## Tropomyosin-2 (Tm2), Drosophila melanogaster

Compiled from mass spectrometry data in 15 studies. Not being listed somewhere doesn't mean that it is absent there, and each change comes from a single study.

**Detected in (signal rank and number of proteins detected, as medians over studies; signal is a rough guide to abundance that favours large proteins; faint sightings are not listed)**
female reproductive tract [#4 of 1700 (1 study)]
flight muscle [#10 of 2200 (1 study)]
whole body [#26 of 3100 (3 studies, 19 to 40)]
larva [#59 of 5100 (2 studies, 23 to 95)]
prepupa [#100 of 6900 (1 study)]
head [#92 of 5300 (3 studies, 54 to 260)]
male accessory gland [#160 of 1500 (1 study)]
testis [#400 of 5700 (1 study)]
midgut [#580 of 1400 (3 studies, 170 to 590)]

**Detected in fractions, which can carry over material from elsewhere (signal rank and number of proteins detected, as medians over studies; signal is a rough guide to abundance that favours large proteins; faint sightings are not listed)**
brain, mitochondria [#190 of 2000 (1 study)]

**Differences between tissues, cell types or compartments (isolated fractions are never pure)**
jump muscle vs flight muscle, in Drosophila melanogaster: 2.7-fold higher (n=2)